# 5571172 – Uncharacterized protein in Aedes aegypti [A0A1S4FKL4]

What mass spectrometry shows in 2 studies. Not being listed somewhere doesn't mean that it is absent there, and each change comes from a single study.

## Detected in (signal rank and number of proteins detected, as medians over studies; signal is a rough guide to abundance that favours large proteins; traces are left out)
- embryo (Aedes aegypti with Wolbachia pipientis) — no. 24 of 1000 (1 study)
- testis (Aedes aegypti with Wolbachia pipientis) — no. 180 of 2400 (1 study)
- Aag-2 cells (Aedes aegypti with Chikungunya virus) — no. 480 of 1300 (1 study)
- Aag-2 cells — no. 510 of 1400 (1 study)

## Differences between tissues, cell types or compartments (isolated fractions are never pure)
- early embryo vs testis, in Aedes aegypti: 2.8-fold higher (n=3)